Sus scrofa TRIP11 (Thyroid hormone receptor interactor 11)

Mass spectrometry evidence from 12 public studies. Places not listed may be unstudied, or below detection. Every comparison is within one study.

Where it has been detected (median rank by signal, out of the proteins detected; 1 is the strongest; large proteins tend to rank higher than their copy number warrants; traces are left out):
- endometrium: rank 810 of 5100 (1 study)
- granulosa cells: rank 1000 of 4300 (1 study)
- anterior pituitary cells: rank 1600 of 6400 (1 study)
- pituitary gland: rank 1800 of 6400 (1 study)
- lung: rank 1800 of 6100 (1 study)
- pancreatic ductal organoids: rank 2400 of 8300 (1 study)
- distal colon: rank 1500 of 3200 (1 study)
- pancreas: rank 2500 of 6500 (2 studies, 2100 to 2900)
- cecum: rank 2000 of 3500 (1 study)
- liver: rank 2600 of 5600 (1 study)
- proximal colon: rank 2300 of 3500 (1 study)
- left atrium: rank 3100 of 5200 (1 study)
- left ventricle: rank 3000 of 5000 (1 study)
- right atrium: rank 3200 of 5200 (1 study)
- right ventricle: rank 3200 of 5000 (1 study)
- longissimus dorsi muscle: rank 3300 of 5100 (1 study)